Title: Zea mays ZEAMMB73_Zm00001d008377, Putative alcohol dehydrogenase superfamily protein [K7UXK5]

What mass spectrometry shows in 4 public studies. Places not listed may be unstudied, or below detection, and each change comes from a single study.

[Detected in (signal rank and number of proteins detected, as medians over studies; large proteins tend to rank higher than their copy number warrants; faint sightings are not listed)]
- leaf: #93 of 1500 (1 study)
- root: #94 of 980 (2 studies, 91 to 96)

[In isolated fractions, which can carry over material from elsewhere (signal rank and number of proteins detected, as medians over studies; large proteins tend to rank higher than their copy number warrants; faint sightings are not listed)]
- leaf, depleted of abundant proteins: #270 of 2100 (1 study)
- root, soluble fraction: #310 of 1100 (1 study)

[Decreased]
- leaves of popcorn maize seedlings of the osmotic-tolerant inbred line 1824-2 | PEG osmotic stress vs control in tolerant line | 1.6× (n=3)